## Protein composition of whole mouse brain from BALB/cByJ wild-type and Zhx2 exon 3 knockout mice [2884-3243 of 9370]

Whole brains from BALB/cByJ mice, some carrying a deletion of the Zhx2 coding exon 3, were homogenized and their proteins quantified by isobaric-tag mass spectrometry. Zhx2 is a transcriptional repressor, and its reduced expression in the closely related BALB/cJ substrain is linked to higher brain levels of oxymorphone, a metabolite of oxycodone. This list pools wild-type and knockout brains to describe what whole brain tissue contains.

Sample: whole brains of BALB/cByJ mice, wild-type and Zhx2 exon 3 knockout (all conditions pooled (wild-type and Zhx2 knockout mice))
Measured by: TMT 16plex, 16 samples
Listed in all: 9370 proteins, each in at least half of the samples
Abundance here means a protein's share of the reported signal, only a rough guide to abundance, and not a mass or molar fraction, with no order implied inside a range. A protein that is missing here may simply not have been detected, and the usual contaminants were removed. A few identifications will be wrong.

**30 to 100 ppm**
Aars2, Alanine--tRNA ligase, mitochondrial [Q14CH7]
Aarsd1, Alanyl-tRNA editing protein Aarsd1 [Q3THG9]
Abcd2, ATP-binding cassette sub-family D member 2 [Q61285]
Abtb3, Ankyrin repeat- and BTB/POZ domain-containing protein 3 [Q6GQW0]
Acbd3, Golgi resident protein GCP60 [Q8BMP6]
Acsf3, Malonate--CoA ligase ACSF3, mitochondrial [Q3URE1]
Acsl4, Long-chain-fatty-acid--CoA ligase 4 [Q9QUJ7]
Actl6b, Actin-like protein 6B [Q99MR0]
Adck1, AarF domain-containing protein kinase 1 [Q9D0L4]
Adgrb1, Adhesion G protein-coupled receptor B1 [Q3UHD1]
Adgrb2, Adhesion G protein-coupled receptor B2 [Q8CGM1]
Adi1, Acireductone dioxygenase [Q99JT9]
Adprs, ADP-ribosylhydrolase ARH3 [Q8CG72]
Agap1, Arf-GAP with GTPase, ANK repeat and PH domain-containing protein 1 [Q8BXK8]
Agfg2, Arf-GAP domain and FG repeat-containing protein 2 [Q80WC7]
Agpat4, 1-acyl-sn-glycerol-3-phosphate acyltransferase delta [Q8K4X7]
Ahctf1, Protein ELYS [Q8CJF7]
Aimp2, Aminoacyl tRNA synthase complex-interacting multifunctional protein 2 [Q8R010]
Akr1e2, 1,5-anhydro-D-fructose reductase [Q9DCT1]
Akt2, RAC-beta serine/threonine-protein kinase [Q60823]
Akt3, RAC-gamma serine/threonine-protein kinase [Q9WUA6]
Anapc4, Anaphase-promoting complex subunit 4 [Q91W96]
Anapc5, Anaphase-promoting complex subunit 5 [Q8BTZ4]
Ankle2, Ankyrin repeat and LEM domain-containing protein 2 [Q6P1H6]
Ankmy2, Ankyrin repeat and MYND domain-containing protein 2 [Q3TPE9]
Apba1, Amyloid-beta A4 precursor protein-binding family A member 1 [B2RUJ5]
Apbb1, Amyloid beta precursor protein binding family B member 1 [Q9QXJ1]
Apip, Methylthioribulose-1-phosphate dehydratase [Q9WVQ5]
Apoa4, Apolipoprotein A-IV [P06728]
Aqr, RNA helicase aquarius [Q8CFQ3]
Araf, Serine/threonine-protein kinase A-Raf [P04627]
Arap2, Arf-GAP with Rho-GAP domain, ANK repeat and PH domain-containing protein 2 [Q8BZ05]
Arhgdib, Rho GDP-dissociation inhibitor 2 [Q61599]
Arhgef1, Rho guanine nucleotide exchange factor 1 [Q61210]
Arhgef10, Rho guanine nucleotide exchange factor 10 [Q8C033]
Arih1, E3 ubiquitin-protein ligase ARIH1 [Q9Z1K5]
Arl6ip5, PRA1 family protein 3 [Q8R5J9]
Arpc5l, Actin-related protein 2/3 complex subunit 5-like protein [Q9D898]
Ash2l, Set1/Ash2 histone methyltransferase complex subunit ASH2 [Q91X20]
Asl, Argininosuccinate lyase [Q91YI0]
Astn2, Astrotactin-2 [Q80Z10]
Ate1, Arginyl-tRNA--protein transferase 1 [Q9Z2A5]
Atg16l1, Autophagy-related protein 16-1 [Q8C0J2]
Atp5mk, ATP synthase F(0) complex subunit k, mitochondrial [Q78IK2]
Baiap3, BAI1-associated protein 3 [Q80TT2]
Bcam, Basal cell adhesion molecule [Q9R069]
Bckdhb, 2-oxoisovalerate dehydrogenase subunit beta, mitochondrial [Q6P3A8]
Brox, BRO1 domain-containing protein BROX [Q8K2Q7]
Btf3l4, Transcription factor BTF3 homolog 4 [Q9CQH7]
Ccdc186, Coiled-coil domain-containing protein 186 [Q8C9S4]
Ccdc47, PAT complex subunit CCDC47 [Q9D024]
Ccdc51, Mitochondrial potassium channel [Q3URS9]
Ccdc92, Coiled-coil domain-containing protein 92 [Q8VDN4]
Ccz1, Vacuolar fusion protein CCZ1 homolog [Q8C1Y8]
Cdc16, Cell division cycle protein 16 homolog [Q8R349]
Cdc23, Cell division cycle protein 23 homolog [Q8BGZ4]
Cdh11, Cadherin-11 [P55288]
Cdv3, Protein CDV3 [Q4VAA2]
Celsr2, Cadherin EGF LAG seven-pass G-type receptor 2 [Q9R0M0]
Cfap36, Cilia- and flagella-associated protein 36 [Q8C6E0]
Chchd6, MICOS complex subunit Mic25 [Q91VN4]
Chd5, Chromodomain-helicase-DNA-binding protein 5 [A2A8L1]
Chm, Rab proteins geranylgeranyltransferase component A 1 [Q9QXG2]
Chn2, Beta-chimaerin [Q80XD1]
Clec16a, Protein CLEC16A [Q80U30]
Clgn, Calmegin [P52194]
Clip3, CAP-Gly domain-containing linker protein 3 [B9EHT4]
Cmbl, Carboxymethylenebutenolidase homolog [Q8R1G2]
Cntn4, Contactin-4 [Q69Z26]
Cog1, Conserved oligomeric Golgi complex subunit 1 [Q9Z160]
Commd8, COMM domain-containing protein 8 [Q9CZG3]
Cplx3, Complexin-3 [Q8R1B5]
Cpsf1, Cleavage and polyadenylation specificity factor subunit 1 [Q9EPU4]
Crip2, Cysteine-rich protein 2 [Q9DCT8]
Crkl, Crk-like protein [P47941]
Crocc2, Ciliary rootlet coiled-coil protein 2 [F6XLV1]
Crot, Peroxisomal carnitine O-octanoyltransferase [Q9DC50]
Csnk1a1, Casein kinase I isoform alpha [Q8BK63]
Csnk1g3, Casein kinase I isoform gamma-3 [Q8C4X2]
Cstf1, Cleavage stimulation factor subunit 1 [Q99LC2]
Ctbp2, C-terminal-binding protein 2 [P56546]
Ctnna3, Catenin alpha-3 [Q65CL1]
Ctr9, RNA polymerase-associated protein CTR9 homolog [Q62018]
Ctsb, Cathepsin B [P10605]
Cuta, Protein CutA [Q9CQ89]
Cux1, Homeobox protein cut-like 1 [P53564]
Dcaf6, DDB1- and CUL4-associated factor 6 [Q9DC22]
Ddx3x/D1Pas1, ATP-dependent RNA helicase DDX3X [Q62167]
Dhrs4, Dehydrogenase/reductase SDR family member 4 [Q99LB2]
Dhx36, ATP-dependent DNA/RNA helicase DHX36 [Q8VHK9]
Dhx57, Putative ATP-dependent RNA helicase DHX57 [Q6P5D3]
Dnaja3, DnaJ homolog subfamily A member 3, mitochondrial [Q99M87]
Dnajb12, DnaJ homolog subfamily B member 12 [Q9QYI4]
Dnajc10, DnaJ homolog subfamily C member 10 [Q9DC23]
Dock11, Dedicator of cytokinesis protein 11 [A2AF47]
Dpp8, Dipeptidyl peptidase 8 [Q80YA7]
Dus3l, tRNA-dihydrouridine(47) synthase [NAD(P)(+)]-like [Q91XI1]
Dyrk1a, Dual specificity tyrosine-phosphorylation-regulated kinase 1A [Q61214]
Eci1, Enoyl-CoA delta isomerase 1, mitochondrial [P42125]
Edil3, EGF-like repeat and discoidin I-like domain-containing protein 3 [O35474]
Egfr, Epidermal growth factor receptor [Q01279]
Eif1ax, Eukaryotic translation initiation factor 1A, X-chromosomal [Q8BMJ3]
Eif2b4, Translation initiation factor eIF2B subunit delta [Q61749]
Elp4, Elongator complex protein 4 [Q9ER73]
Emc7, Endoplasmic reticulum membrane protein complex subunit 7 [Q9EP72]
Endod1, Endonuclease domain-containing 1 protein [Q8C522]
Ergic1, Endoplasmic reticulum-Golgi intermediate compartment protein 1 [Q9DC16]
Erlec1, Endoplasmic reticulum lectin 1 [Q8VEH8]
Exoc6, Exocyst complex component 6 [Q8R313]
Exog, Nuclease EXOG, mitochondrial [Q8C163]
Fam131b, Protein FAM131B [Q3TY60]
Fat3, Protocadherin Fat 3 [Q8BNA6]
Fbll1, RNA 2'-O-methyltransferase FBLL1 [Q80WS3]
Fcsk, L-fucose kinase [Q7TMC8]
Fer, Tyrosine-protein kinase Fer [P70451]
Ferry3, FERRY endosomal RAB5 effector complex subunit 3 [Q91YN0]
Fhl2, Four and a half LIM domains protein 2 [O70433]
Fibp, Acidic fibroblast growth factor intracellular-binding protein [Q9JI19]
Fn3k, Fructosamine-3-kinase [Q9ER35]
Gabrd, Gamma-aminobutyric acid receptor subunit delta [P22933]
Gale, UDP-glucose 4-epimerase [Q8R059]
Gas2l1, GAS2-like protein 1 [Q8JZP9]
Gba2, Non-lysosomal glucosylceramidase [Q69ZF3]
Gcsh, Glycine cleavage system H protein, mitochondrial [Q91WK5]
Gfm2, Ribosome-releasing factor 2, mitochondrial [Q8R2Q4]
Ggps1, Geranylgeranyl pyrophosphate synthase [Q9WTN0]
Gigyf2, GRB10-interacting GYF protein 2 [Q6Y7W8]
Gipc1, PDZ domain-containing protein GIPC1 [Q9Z0G0]
Gjc3, Gap junction gamma-3 protein [Q921C1]
Glyr1, Cytokine-like nuclear factor N-PAC [Q922P9]
Golga1, Golgin subfamily A member 1 [Q9CW79]
Golga5, Golgin subfamily A member 5 [Q9QYE6]
Gpc4, Glypican-4 [P51655]
Gprasp1, G-protein coupled receptor-associated sorting protein 1 [Q5U4C1]
Gsk3a, Glycogen synthase kinase-3 alpha [Q2NL51]
Gstm7, Glutathione S-transferase Mu 7 [Q80W21]
Gstt1, Glutathione S-transferase theta-1 [Q64471]
Guf1, Translation factor Guf1, mitochondrial [Q8C3X4]
Gys1, Glycogen [starch] synthase, muscle [Q9Z1E4]
Hacd3, Very-long-chain (3R)-3-hydroxyacyl-CoA dehydratase 3 [Q8K2C9]
Hace1, E3 ubiquitin-protein ligase HACE1 [Q3U0D9]
Hapln4, Hyaluronan and proteoglycan link protein 4 [Q80WM4]
Hccs, Holocytochrome c-type synthase [P53702]
Hddc3, Guanosine-3',5'-bis(diphosphate) 3'-pyrophosphohydrolase MESH1 [Q9D114]
Hmgn5, High mobility group nucleosome-binding domain-containing protein 5 [Q9JL35]
Hook1, Protein Hook homolog 1 [Q8BIL5]
Hspbp1, Hsp70-binding protein 1 [Q99P31]
Ift81, Intraflagellar transport protein 81 homolog [O35594]
Igsf21, Immunoglobulin superfamily member 21 [Q7TNR6]
Inpp1, Inositol polyphosphate 1-phosphatase [P49442]
Irgq, Immunity-related GTPase family Q protein [Q8VIM9]
Ist1, IST1 homolog [Q9CX00]
Isyna1, Inositol-3-phosphate synthase 1 [Q9JHU9]
Itgb8, Integrin beta-8 [Q0VBD0]
Kcna1, Potassium voltage-gated channel subfamily A member 1 [P16388]
Kcnc3, Voltage-gated potassium channel KCNC3 [Q63959]
Kndc1, Kinase non-catalytic C-lobe domain-containing protein 1 [Q0KK55]
Kras, GTPase KRas [P32883]
Lamtor2, Ragulator complex protein LAMTOR2 [Q9JHS3]
Lims1, LIM and senescent cell antigen-like-containing domain protein 1 [Q99JW4]
Lman1, Protein ERGIC-53 [Q9D0F3]
Lmbrd2, G-protein coupled receptor-associated protein LMBRD2 [Q8C561]
Lrrfip2, Leucine-rich repeat flightless-interacting protein 2 [Q91WK0]
Lrrtm1, Leucine-rich repeat transmembrane neuronal protein 1 [Q8K377]
Lxn, Latexin [P70202]
Lzts1, Leucine zipper putative tumor suppressor 1 [P60853]
Macrod1, ADP-ribose glycohydrolase MACROD1 [Q922B1]
Mark4, MAP/microtubule affinity-regulating kinase 4 [Q8CIP4]
Mast3, Microtubule-associated serine/threonine-protein kinase 3 [Q3U214]
Mast4, Microtubule-associated serine/threonine-protein kinase 4 [Q811L6]
Matn4, Matrilin-4 [O89029]
Mcam, Cell surface glycoprotein MUC18 [Q8R2Y2]
Mdga2, MAM domain-containing glycosylphosphatidylinositol anchor protein 2 [P60755]
Mical1, [F-actin]-monooxygenase MICAL1 [Q8VDP3]
Micall1, MICAL-like protein 1 [Q8BGT6]
Mien1, Migration and invasion enhancer 1 [Q9CQ86]
Mios, GATOR2 complex protein MIOS [Q8VE19]
Mlycd, Malonyl-CoA decarboxylase, mitochondrial [Q99J39]
Mmaa, Methylmalonic aciduria type A homolog, mitochondrial [Q8C7H1]
Mrpl37, Large ribosomal subunit protein mL37 [Q921S7]
Mrps15, Small ribosomal subunit protein uS15m [Q9DC71]
Mrps26, Small ribosomal subunit protein mS26 [Q80ZS3]
Mrps31, Small ribosomal subunit protein mS31 [Q61733]
Mrps34, Small ribosomal subunit protein mS34 [Q9JIK9]
Mrps7, Small ribosomal subunit protein uS7m [Q80X85]
Mta1, Metastasis-associated protein MTA1 [Q8K4B0]
Mterf2, Transcription termination factor 2, mitochondrial [Q8BKY8]
Mtfp1, Mitochondrial fission process protein 1 [Q9CRB8]
Mtnd5, NADH-ubiquinone oxidoreductase chain 5 [P03921]
Mtus2, Microtubule-associated tumor suppressor candidate 2 homolog [Q3UHD3]
Nav3, Neuron navigator 3 [Q80TN7]
Ncbp1, Nuclear cap-binding protein subunit 1 [Q3UYV9]
Ncs1, Neuronal calcium sensor 1 [Q8BNY6]
Ndufaf1, Complex I intermediate-associated protein 30, mitochondrial [Q9CWX2]
Ndufv3, NADH dehydrogenase [ubiquinone] flavoprotein 3, mitochondrial [Q8BK30]
Nek7, Serine/threonine-protein kinase Nek7 [Q9ES74]
Nfu1, NFU1 iron-sulfur cluster scaffold homolog, mitochondrial [Q9QZ23]
Ngly1, Peptide-N(4)-(N-acetyl-beta-glucosaminyl)asparagine amidase [Q9JI78]
Nit2, Omega-amidase NIT2 [Q9JHW2]
Nlrx1, NLR family member X1 [Q3TL44]
Nme3, Nucleoside diphosphate kinase 3 [Q9WV85]
Nme7, Nucleoside diphosphate kinase homolog 7 [Q9QXL8]
Nolc1, Nucleolar and coiled-body phosphoprotein 1 [E9Q5C9]
Nova1, RNA-binding protein Nova-1 [Q9JKN6]
Nqo1, NAD(P)H dehydrogenase [quinone] 1 [Q64669]
Nqo2, Ribosyldihydronicotinamide dehydrogenase [quinone] [Q9JI75]
Nt5c3b, 7-methylguanosine phosphate-specific 5'-nucleotidase [Q3UFY7]
Nt5m, 5'(3')-deoxyribonucleotidase, mitochondrial [Q8VCE6]
Nudt16, U8 snoRNA-decapping enzyme [Q6P3D0]
Nup62, Nuclear pore glycoprotein p62 [Q63850]
Nup88, Nuclear pore complex protein Nup88 [Q8CEC0]
Nxf1, Nuclear RNA export factor 1 [Q99JX7]
Ociad1, OCIA domain-containing protein 1 [Q9CRD0]
Ogfod1, Prolyl 3-hydroxylase OGFOD1 [Q3U0K8]
Olfm2, Noelin-2 [Q8BM13]
Ophn1, Oligophrenin-1 [Q99J31]
Osbp2, Oxysterol-binding protein 2 [Q5QNQ6]
Osbpl10, Oxysterol-binding protein-related protein 10 [S4R1M9]
Osbpl2, Oxysterol-binding protein-related protein 2 [Q8BX94]
Ostf1, Osteoclast-stimulating factor 1 [Q62422]
Oxsr1, Serine/threonine-protein kinase OSR1 [Q6P9R2]
Paip1, Polyadenylate-binding protein-interacting protein 1 [Q8VE62]
Parva, Alpha-parvin [Q9EPC1]
Pcyox1l, Prenylcysteine oxidase 1-like [Q8C7K6]
Pcyt2, Ethanolamine-phosphate cytidylyltransferase [Q922E4]
Pdcd6, Programmed cell death protein 6 [P12815]
Pdlim5, PDZ and LIM domain protein 5 [Q8CI51]
Pfdn2, Prefoldin subunit 2 [O70591]
Pgs1, CDP-diacylglycerol--glycerol-3-phosphate 3-phosphatidyltransferase, mitochondrial [Q8BHF7]
Phf5a, PHD finger-like domain-containing protein 5A [P83870]
Phka1, Phosphorylase b kinase regulatory subunit alpha, skeletal muscle isoform [P18826]
Pitpnm3, Membrane-associated phosphatidylinositol transfer protein 3 [Q3UHE1]
Pkn1, Serine/threonine-protein kinase N1 [P70268]
Plbd2, Putative phospholipase B-like 2 [Q3TCN2]
Plcd1, 1-phosphatidylinositol 4,5-bisphosphate phosphodiesterase delta-1 [Q8R3B1]
Pld3, 5'-3' exonuclease PLD3 [O35405]
Plin4, Perilipin-4 [O88492]
Plrg1, Pleiotropic regulator 1 [Q922V4]
Pnpla6, Patatin-like phospholipase domain-containing protein 6 [Q3TRM4]
Pnpla8, Calcium-independent phospholipase A2-gamma [Q8K1N1]
Ppat, Amidophosphoribosyltransferase [Q8CIH9]
Ppip5k2, Inositol hexakisphosphate and diphosphoinositol-pentakisphosphate kinase 2 [Q6ZQB6]
Ppm1b, Protein phosphatase 1B [P36993]
Ppm1f, Protein phosphatase 1F [Q8CGA0]
Ppp1r2, Protein phosphatase inhibitor 2 [Q9DCL8]
Pqbp1, Polyglutamine-binding protein 1 [Q91VJ5]
Prex2, Phosphatidylinositol 3,4,5-trisphosphate-dependent Rac exchanger 2 protein [Q3LAC4]
Prkg1, cGMP-dependent protein kinase 1 [P0C605]
Prrt2, Proline-rich transmembrane protein 2 [E9PUL5]
Prune1, Exopolyphosphatase PRUNE1 [Q8BIW1]
Prune2, Protein prune homolog 2 [Q52KR3]
Psmb3, Proteasome subunit beta type-3 [Q9R1P1]
Ptgds, Prostaglandin-H2 D-isomerase [O09114]
Ptk7, Inactive tyrosine-protein kinase 7 [Q8BKG3]
Ptpn9, Tyrosine-protein phosphatase non-receptor type 9 [O35239]
Q8WUR0, Protein C19orf12 homolog
Q9CYI0, Protein Njmu-R1
Rab23, Ras-related protein Rab-23 [P35288]
Rab39b, Ras-related protein Rab-39B [Q8BHC1]
Rars2, Probable arginine--tRNA ligase, mitochondrial [Q3U186]
Rbbp6, E3 ubiquitin-protein ligase RBBP6 [P97868]
Rbm22, Pre-mRNA-splicing factor RBM22 [Q8BHS3]
Rbm28, RNA-binding protein 28 [Q8CGC6]
Rbp1, Retinol-binding protein 1 [Q00915]
Rdh11, Retinol dehydrogenase 11 [Q9QYF1]
Reep2, Receptor expression-enhancing protein 2 [Q8VCD6]
Rexo2, Oligoribonuclease, mitochondrial [Q9D8S4]
Rgs17, Regulator of G-protein signaling 17 [Q9QZB0]
Rimoc1, RAB7A-interacting MON1-CCZ1 complex subunit 1 [Q8BR90]
Rlbp1, Retinaldehyde-binding protein 1 [Q9Z275]
Rmc1, Regulator of MON1-CCZ1 complex [Q8VC42]
Rnf14, E3 ubiquitin-protein ligase RNF14 [Q9JI90]
Rpap3, RNA polymerase II-associated protein 3 [Q9D706]
Rpl35a, Large ribosomal subunit protein eL33 [O55142]
Rps15, Small ribosomal subunit protein uS19 [P62843]
Rraga, Ras-related GTP-binding protein A [Q80X95]
Rras2, Ras-related protein R-Ras2 [P62071]
Rtn4ip1, NAD(P)H oxidoreductase RTN4IP1, mitochondrial [Q924D0]
Rufy1, RUN and FYVE domain-containing protein 1 [Q8BIJ7]
Samhd1, Deoxynucleoside triphosphate triphosphohydrolase SAMHD1 [Q60710]
Sart1, U4/U6.U5 tri-snRNP-associated protein 1 [Q9Z315]
Sash1, SAM and SH3 domain-containing protein 1 [P59808]
Scrib, Protein scribble homolog [Q80U72]
Sec63, Translocation protein SEC63 homolog [Q8VHE0]
Serac1, Protein SERAC1 [Q3U213]
Serpina1b, Alpha-1-antitrypsin 1-2 [P22599]
Serpinc1, Antithrombin-III [P32261]
Sf3a3, Splicing factor 3A subunit 3 [Q9D554]
Sgpl1, Sphingosine-1-phosphate lyase 1 [Q8R0X7]
Shfl, Shiftless antiviral inhibitor of ribosomal frameshifting protein homolog [Q8CAK3]
Shoc2, Leucine-rich repeat protein SHOC-2 [O88520]
Sipa1l2, Signal-induced proliferation-associated 1-like protein 2 [Q80TE4]
Slc12a9, Solute carrier family 12 member 9 [Q99MR3]
Slc15a2, Solute carrier family 15 member 2 [Q9ES07]
Slc25a10, Mitochondrial dicarboxylate carrier [Q9QZD8]
Slc25a51, Mitochondrial nicotinamide adenine dinucleotide transporter SLC25A51 [Q5HZI9]
Slc2a1, Solute carrier family 2, facilitated glucose transporter member 1 [P17809]
Slc38a3, Sodium-coupled neutral amino acid transporter 3 [Q9DCP2]
Smap1, Stromal membrane-associated protein 1 [Q91VZ6]
Smap2, Stromal membrane-associated protein 2 [Q7TN29]
Smarca4, SWI/SNF-related matrix-associated actin-dependent regulator of chromatin subfamily A member 4 [Q3TKT4]
Smarce1, SWI/SNF-related matrix-associated actin-dependent regulator of chromatin subfamily E member 1 [O54941]
Smyd5, Protein-lysine N-trimethyltransferase SMYD5 [Q3TYX3]
Sncb, Beta-synuclein [Q91ZZ3]
Snrnp40, U5 small nuclear ribonucleoprotein 40 kDa protein [Q6PE01]
Sntb2, Beta-2-syntrophin [Q61235]
Snu13, NHP2-like protein 1 [Q9D0T1]
Snx17, Sorting nexin-17 [Q8BVL3]
Spart, Spartin [Q8R1X6]
Sqor, Sulfide:quinone oxidoreductase, mitochondrial [Q9R112]
Srr, Serine racemase [Q9QZX7]
Stag2, Cohesin subunit SA-2 [O35638]
Stambp, STAM-binding protein [Q9CQ26]
Stat3, Signal transducer and activator of transcription 3 [P42227]
Stim2, Stromal interaction molecule 2 [P83093]
Stt3a, Dolichyl-diphosphooligosaccharide--protein glycosyltransferase subunit STT3A [P46978]
Supv3l1, ATP-dependent RNA helicase SUPV3L1, mitochondrial [Q80YD1]
Synpr, Synaptoporin [Q8BGN8]
Syt3, Synaptotagmin-3 [O35681]
Syt5, Synaptotagmin-5 [Q9R0N5]
Tab1, TGF-beta-activated kinase 1 and MAP3K7-binding protein 1 [Q8CF89]
Tacc2, Transforming acidic coiled-coil-containing protein 2 [Q9JJG0]
Tamm41, Phosphatidate cytidylyltransferase, mitochondrial [Q3TUH1]
Taok2, Serine/threonine-protein kinase TAO2 [Q6ZQ29]
Tbc1d4, TBC1 domain family member 4 [Q8BYJ6]
Tbrg4, FAST kinase domain-containing protein 4 [Q91YM4]
Tenm3, Teneurin-3 [Q9WTS6]
Thyn1, Thymocyte nuclear protein 1 [Q91YJ3]
Timm13, Mitochondrial import inner membrane translocase subunit Tim13 [P62075]
Tm9sf2, Transmembrane 9 superfamily member 2 [P58021]
Tm9sf4, Transmembrane 9 superfamily member 4 [Q8BH24]
Tmem126a, Transmembrane protein 126A [Q9D8Y1]
Tnfrsf21, Tumor necrosis factor receptor superfamily member 21 [Q9EPU5]
Tnpo3, Transportin-3 [Q6P2B1]
Tpd52, Tumor protein D52 [Q62393]
Trappc11, Trafficking protein particle complex subunit 11 [B2RXC1]
Trappc12, Trafficking protein particle complex subunit 12 [Q8K2L8]
Trappc14, Trafficking protein particle complex subunit 14 [Q3UTZ3]
Tsr2, Pre-rRNA-processing protein TSR2 homolog [Q8C8T8]
U2af2, Splicing factor U2AF 65 kDa subunit [P26369]
U2surp, U2 snRNP-associated SURP motif-containing protein [Q6NV83]
Ubac1, Ubiquitin-associated domain-containing protein 1 [Q8VDI7]
Ubr5, E3 ubiquitin-protein ligase UBR5 [Q80TP3]
Uck1, Uridine-cytidine kinase 1 [P52623]
Umps, Uridine 5'-monophosphate synthase [P13439]
Unc45a, Protein unc-45 homolog A [Q99KD5]
Unc80, Protein unc-80 homolog [Q8BLN6]
Unk, RING finger protein unkempt homolog [Q8BL48]
Uqcc2, Ubiquinol-cytochrome c reductase complex assembly factor 2 [Q9CQY6]
Usp19, Ubiquitin carboxyl-terminal hydrolase 19 [Q3UJD6]
Vps26a, Vacuolar protein sorting-associated protein 26A [P40336]
Vps4b, Vacuolar protein sorting-associated protein 4B [P46467]
Wasf3, Actin-binding protein WASF3 [Q8VHI6]
Wdfy1, WD repeat and FYVE domain-containing protein 1 [E9Q4P1]
Wdr41, WD repeat-containing protein 41 [Q3UDP0]
Wipi2, WD repeat domain phosphoinositide-interacting protein 2 [Q80W47]
Wwp1, NEDD4-like E3 ubiquitin-protein ligase WWP1 [Q8BZZ3]
Yme1l1, ATP-dependent zinc metalloprotease YME1L1 [O88967]
Ythdf3, YTH domain-containing family protein 3 [Q8BYK6]
Zpr1, Zinc finger protein ZPR1 [Q62384]